== Plasmodium falciparum PF3D7_1216500 (Male development gene 1) ==

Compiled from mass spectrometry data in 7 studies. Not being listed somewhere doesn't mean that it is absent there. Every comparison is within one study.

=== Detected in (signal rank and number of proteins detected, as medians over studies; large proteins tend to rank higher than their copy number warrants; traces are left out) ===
- stage V gametocytes  rank 6 of 2300 (1 study)
- gametocytes  rank 350 of 4300 (1 study)
- cultured cells  rank 1100 of 3800 (2 studies, 180 to 2100)
- cultured cells (Plasmodium falciparum with Homo sapiens)  rank 1600 of 2600 (1 study)
- asexual blood stage (Plasmodium falciparum with Homo sapiens)  rank 3500 of 5900 (1 study)

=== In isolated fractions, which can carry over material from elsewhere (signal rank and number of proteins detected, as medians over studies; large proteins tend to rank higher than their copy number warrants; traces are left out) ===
- gametocytes, 35-45% sucrose fraction  rank 71 of 1700 (1 study)
- gametocytes, 45-60% sucrose fraction  rank 95 of 1700 (1 study)
- gametocytes, 25-35% sucrose fraction  rank 99 of 1600 (1 study)

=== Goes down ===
- Plasmodium falciparum gametocytes in cultured human red blood cells; GD1 knockout vs wild type, day 3: 1.6x (n=5)
- Plasmodium falciparum IGP2 gametocytes in cultured human red blood cells; DPL deletion vs wild type, day 12: 1.6x (n=4)

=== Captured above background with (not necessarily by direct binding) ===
- anti-FLAG pull-downs from stage V gametocytes of Plasmodium falciparum NF54/iGP2; Pfs230-FLAG pull-down vs wild-type (untagged) pull-down: 3.6x (n=3)